== Homo sapiens Serpin A11 (SERPINA11) ==

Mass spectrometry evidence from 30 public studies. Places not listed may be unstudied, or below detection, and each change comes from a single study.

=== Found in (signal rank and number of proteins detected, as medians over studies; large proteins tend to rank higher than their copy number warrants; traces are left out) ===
blood plasma — #360 of 670 (9 studies, middle half 270 to 360)
bile — #700 of 2000 (2 studies, 690 to 700)
surgical drain fluid — #910 of 1700 (1 study)
hepatocytes — #2900 of 5200 (2 studies)
liver — #3500 of 5400 (4 studies, 2500 to 4500)
pelvis bone marrow — #3800 of 5500 (1 study)
HepG2 cells — #5300 of 8500 (3 studies, 3200 to 5500)

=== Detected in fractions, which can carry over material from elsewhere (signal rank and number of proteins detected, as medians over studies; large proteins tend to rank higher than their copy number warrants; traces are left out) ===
blood plasma, depleted of abundant proteins — #270 of 1600 (3 studies, 260 to 590)

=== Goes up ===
blood plasma of adult humans depleted of 14 abundant proteins; dilated cardiomyopathy vs healthy controls: 1.7× (n=25)
low molecular weight protein fraction of human serum; gastric carcinoma after surgery vs healthy controls: 1.6× (n=13)
cerebrospinal fluid from human patients; subarachnoid hemorrhage vs control: 2.6× (n=4)
tissue-engineered human veins; reconditioning with whole blood vs decellularized: 3× (n=15)

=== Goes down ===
serum from mothers in a mother-infant cohort; 3 months postpartum vs third trimester of pregnancy: 2.5× (n=22)
serum from infants in a mother-infant cohort; 12 months of age vs 3 months of age: 1.5× (n=22)

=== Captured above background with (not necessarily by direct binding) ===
streptavidin-bead pull-downs from pooled human blood plasma; OxPAPC liposome pull-down vs PAPC liposome pull-down, CHAPS eluate: 2.1× (n=3)

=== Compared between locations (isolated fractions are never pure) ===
Homo sapiens; hepatic stellate cells vs hepatocytes: quantified only in Hepatocytes (n=3)
Homo sapiens; liver sinusoidal endothelial cells vs hepatocytes: quantified only in Hepatocytes (n=3)